# ubl4a Ubiquitin-like protein 4A, Danio rerio

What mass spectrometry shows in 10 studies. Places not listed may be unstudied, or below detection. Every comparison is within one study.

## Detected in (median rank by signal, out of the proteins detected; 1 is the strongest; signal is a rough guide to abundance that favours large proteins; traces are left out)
- retina [no. 290 of 1300 (1 study)]
- brain [no. 230 of 800 (1 study)]
- atrium [no. 1600 of 5300 (1 study)]
- embryo [no. 1700 of 5700 (2 studies, 770 to 2700)]
- ventricle [no. 1800 of 5000 (1 study)]
- endothelial cells [no. 1200 of 2000 (1 study)]
- liver [no. 2100 of 5200 (1 study)]
- larval trunk [no. 2300 of 5700 (1 study)]
- PAC2 cells [no. 3400 of 6400 (1 study)]
- larva [no. 3800 of 6000 (1 study)]